## At5g62140 (Uncharacterized protein At5g62140) in Arabidopsis thaliana

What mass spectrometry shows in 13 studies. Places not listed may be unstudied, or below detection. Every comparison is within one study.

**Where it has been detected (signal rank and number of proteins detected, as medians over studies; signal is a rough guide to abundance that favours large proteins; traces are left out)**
- rosette; #1200 of 4600 (2 studies, 1000 to 1500)
- leaf; #1700 of 3400 (2 studies, 1500 to 2000)
- seedling; #2100 of 4700 (5 studies, 1500 to 3300)
- whole plant; #2200 of 4500 (2 studies, 1600 to 2800)
- shoot; #2400 of 4800 (2 studies, 1600 to 3100)

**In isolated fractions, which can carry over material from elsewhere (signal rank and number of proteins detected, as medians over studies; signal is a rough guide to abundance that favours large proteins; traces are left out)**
- shoot, thylakoids; #620 of 2600 (1 study)

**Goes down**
- pNHP1 line vs wild type, in leaves of 28-day-old Arabidopsis thaliana plants: 2× (n=3)
- pNHP2 line vs wild type, in leaves of 28-day-old Arabidopsis thaliana plants: 2.2× (n=3)
- proUBQ10::sfGFP-MfnG (OMY-producing) vs wild type, in shoots of 14-day-old Arabidopsis thaliana seedlings grown on MS Gelzan plates: 1.8× (n=3)